# Emerald ash borer gallery phloem versus adjacent phloem in white ash (Fraxinus americana), negative-mode metabolomics

Larvae of the invasive emerald ash borer feed in ash phloem, carving winding galleries that disrupt transport and eventually kill susceptible trees. On heavily infested white ash trees in a state park near Ithaca, New York, phloem was punched from inside larval galleries and from nearby phloem on the same trees with no visible galleries. Methanol extracts were analysed by widely targeted LC-MS/MS in negative ion mode, with compounds identified against a spectral library.

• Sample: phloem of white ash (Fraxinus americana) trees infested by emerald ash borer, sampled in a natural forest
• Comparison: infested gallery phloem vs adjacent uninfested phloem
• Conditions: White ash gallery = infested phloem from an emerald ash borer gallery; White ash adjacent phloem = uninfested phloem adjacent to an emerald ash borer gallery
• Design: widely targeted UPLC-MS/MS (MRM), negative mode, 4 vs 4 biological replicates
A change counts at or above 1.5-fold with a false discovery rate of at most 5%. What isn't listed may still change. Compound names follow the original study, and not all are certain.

Of 884 compounds tested, 25 were higher and 7 lower in “White ash gallery” than in “White ash adjacent phloem”.

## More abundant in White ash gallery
{"Molecule": "Demethyloleuropein", "Fold change": "19-fold", "Replicates agreeing": "4/4", "q": 0.03}
{"Molecule": "Rutundic acid", "Fold change": "18-fold", "Replicates agreeing": "4/4", "q": 0.05}
{"Molecule": "Feruloylsinapoyltartaric acid", "Fold change": "15-fold", "Replicates agreeing": "4/4", "q": 0.03}
{"Molecule": "Lirioresinol A", "Fold change": "13-fold", "Replicates agreeing": "4/4", "q": 0.05}
{"Molecule": "Euscaphic acid (tentative)", "Fold change": "11-fold", "Replicates agreeing": "4/4", "q": 0.05}
{"Molecule": "3beta,6beta,19alpha,24-Tetrahydroxyurs-12-en-28-oic acid", "Fold change": "10-fold", "Replicates agreeing": "4/4", "q": 0.04}
{"Molecule": "2,3,19,23-Tetrahydroxyolean-12-en-28-oic acid", "Fold change": "9.8-fold", "Replicates agreeing": "4/4", "q": 0.03}
{"Molecule": "Madasiatic acid (tentative)", "Fold change": "8.9-fold", "Replicates agreeing": "4/4", "q": 0.05}
{"Molecule": "Cordianol B (tentative)", "Fold change": "8.8-fold", "Replicates agreeing": "4/4", "q": 0.05}
{"Molecule": "Pomonic acid", "Fold change": "7.7-fold", "Replicates agreeing": "4/4", "q": 0.05}
{"Molecule": "Cordianol D", "Fold change": "6.6-fold", "Replicates agreeing": "4/4", "q": 0.03}
{"Molecule": "3-O-p-Coumaroylquinic acid", "Fold change": "6.3-fold", "Replicates agreeing": "4/4", "q": 0.03}
{"Molecule": "Norarjunolic acid", "Fold change": "5.9-fold", "Replicates agreeing": "4/4", "q": 0.05}
{"Molecule": "Corosolic acid methyl ester", "Fold change": "5.7-fold", "Replicates agreeing": "4/4", "q": 0.03}
{"Molecule": "6'-cis-Cinnamoyl-8-epikingisidic acid", "Fold change": "5.2-fold", "Replicates agreeing": "4/4", "q": 0.05}
{"Molecule": "Mandelic acid-β-glucoside", "Fold change": "5.2-fold", "Replicates agreeing": "4/4", "q": 0.03}
{"Molecule": "3,4-Dimethoxycinnamic acid", "Fold change": "5.2-fold", "Replicates agreeing": "4/4", "q": 0.04}
{"Molecule": "4-Hydroxy-2-oxoglutaric acid", "Fold change": "5-fold", "Replicates agreeing": "4/4", "q": 0.05}
{"Molecule": "cis-Coutaric acid", "Fold change": "4.8-fold", "Replicates agreeing": "4/4", "q": 0.05}
{"Molecule": "Cannabifolin C (tentative)", "Fold change": "4.3-fold", "Replicates agreeing": "4/4", "q": 0.05}
{"Molecule": "Isolariciresinol", "Fold change": "4-fold", "Replicates agreeing": "4/4", "q": 0.05}
{"Molecule": "Eriodictyol-7-O-(2''-O-rhamnosyl)xyloside-4'-O-glucuronide", "Fold change": "3.9-fold", "Replicates agreeing": "4/4", "q": 0.05}

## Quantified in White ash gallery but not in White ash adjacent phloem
{"Molecule": "4-O-Glucosyl-sinapic acid", "Replicates detected": "4/4"}
{"Molecule": "Graminone A glucoside", "Replicates detected": "4/4"}
{"Molecule": "2,4-Dihydroxybenzoic acid", "Replicates detected": "4/4"}

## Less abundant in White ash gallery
{"Metabolite": "Stachyose", "Fold change": "4-fold", "Replicates agreeing": "4/4", "q": 0.05}
{"Metabolite": "Quercetin 3-O-robinobioside", "Fold change": "3.5-fold", "Replicates agreeing": "4/4", "q": 0.05}

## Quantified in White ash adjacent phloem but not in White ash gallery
{"Name": "1-O-p-Coumaroyl-2-O-galloyl-4,6-HHDP-glucose", "Replicates detected": "4/4"}
{"Name": "5-O-Caffeoylshikimic acid", "Replicates detected": "4/4"}
{"Name": "5-O-p-Coumaroylquinic acid", "Replicates detected": "4/4"}
{"Name": "Salicylaldehyde", "Replicates detected": "4/4"}
{"Name": "4-Hydroxyquinoline", "Replicates detected": "4/4"}

Triterpenoid acids such as rutundic, euscaphic and pomonic acids rise in gallery tissue. So do the secoiridoid demethyloleuropein and the lignans lirioresinol A and isolariciresinol, while stachyose is lower. Several triterpenoid names are tentative isomer assignments, and gallery samples include frass, wound tissue and microbes alongside phloem.